Title: fbp – Fructose-1,6-bisphosphatase class 1, Vibrio parahaemolyticus

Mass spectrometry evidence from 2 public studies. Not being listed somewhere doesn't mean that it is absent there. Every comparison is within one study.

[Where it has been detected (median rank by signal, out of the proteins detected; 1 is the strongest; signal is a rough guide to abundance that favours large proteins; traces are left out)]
- cultured cells [#340 of 2200 (1 study)]
- biofilm [#940 of 1600 (1 study)]

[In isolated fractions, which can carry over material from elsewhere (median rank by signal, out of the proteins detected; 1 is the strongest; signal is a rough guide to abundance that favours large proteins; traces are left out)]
- cultured cells, culture medium [#170 of 790 (1 study)]